rlmB – 23S rRNA (guanosine-2'-O-)-methyltransferase RlmB, Pseudomonas aeruginosa

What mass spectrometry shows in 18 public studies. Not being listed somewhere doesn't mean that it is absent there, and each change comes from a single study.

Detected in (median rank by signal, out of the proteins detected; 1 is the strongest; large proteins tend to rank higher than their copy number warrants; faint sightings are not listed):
• cultured cells (Pseudomonas aeruginosa with Pseudomonas phage WCHPA-P1)  rank 900 of 3400 (1 study)
• cultured cells  rank 990 of 2800 (13 studies, middle half 940 to 1000)
• cultured cells (Pseudomonas aeruginosa with Pseudomonas phage phiKZ)  rank 1300 of 3000 (2 studies, 940 to 1700)
• intracellular in epithelial cells (Pseudomonas aeruginosa with Homo sapiens)  rank 2300 of 4200 (1 study)

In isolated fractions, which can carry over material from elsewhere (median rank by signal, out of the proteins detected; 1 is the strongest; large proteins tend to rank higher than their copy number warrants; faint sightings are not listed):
• cultured cells, extracellular vesicles  rank 440 of 1800 (1 study)
• cultured cells, membranes  rank 1000 of 3600 (1 study)

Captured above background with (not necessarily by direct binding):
• heme probe IW39 vs DMSO, cells grown in LB medium [probe-labelled, biotin-enriched proteins from Pseudomonas aeruginosa PAO1 cells]: 2.6x (n=4)
• heme probe IW39 vs DMSO, cells grown in minimal medium [probe-labelled, biotin-enriched proteins from Pseudomonas aeruginosa PAO1 cells]: 2.4x (n=4)